# H671_1g1127 – Voltage-dependent calcium channel subunit alpha-2/delta-1, Cricetulus griseus [G3HPQ3]

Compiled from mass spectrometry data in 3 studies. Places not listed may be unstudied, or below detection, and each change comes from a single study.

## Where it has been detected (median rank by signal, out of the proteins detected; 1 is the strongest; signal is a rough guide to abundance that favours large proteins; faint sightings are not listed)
- CHO-K1GS cells	no. 820 of 4700 (1 study)
- CHO-K1 cells	no. 2700 of 5000 (2 studies, 2300 to 3200)

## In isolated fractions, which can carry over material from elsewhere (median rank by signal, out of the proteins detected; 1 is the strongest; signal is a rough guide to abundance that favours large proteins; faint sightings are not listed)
- CHO cells, subcellular fractions pooled	no. 980 of 4600 (1 study)